# Targeted positive-mode metabolite panel in untreated human BT-474 breast cancer cells

Vehicle-treated BT-474 breast cancer cells were grown for 24 h in RPMI-1640 with dialysed serum and extracted with cold 80% methanol. The extracts were analysed in positive mode by targeted HILIC tandem mass spectrometry, with a panel covering amino acids, carnitines, vitamins, cofactors and acyl-CoAs.

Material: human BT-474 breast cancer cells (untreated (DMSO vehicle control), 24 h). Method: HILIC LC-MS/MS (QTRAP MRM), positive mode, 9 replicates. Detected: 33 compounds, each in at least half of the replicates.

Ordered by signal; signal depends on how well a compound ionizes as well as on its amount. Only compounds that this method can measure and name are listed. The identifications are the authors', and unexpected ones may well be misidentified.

- Leucine
- Histidine
- Isoleucine
- Methionine
- Alanine
- Tyrosine
- Glutamine
- Serine
- NAD+
- Tryptophan
- CAR 2:0
- Valine
- Glycine
- Asparagine
- Proline
- Ornithine
- Nicotinamide
- Threonine
- Urea
- Cysteine
- Pyridoxine
- Biotin
- Lysine
- Pantothenic acid
- Acetyl-CoA
- NADH
- Folic acid
- Citrulline
- Myristoyl-CoA
- Malonyl-CoA
- 4-Aminobenzoic acid
- CAR 18:2
- Cyanocobalamin

Amino acids make up most of the top of the list, led by leucine, histidine, isoleucine and methionine, alongside NAD+ and acetylcarnitine (CAR 2:0). Vitamins such as pyridoxine, biotin and folic acid are RPMI-1640 components and partly reflect uptake from the medium.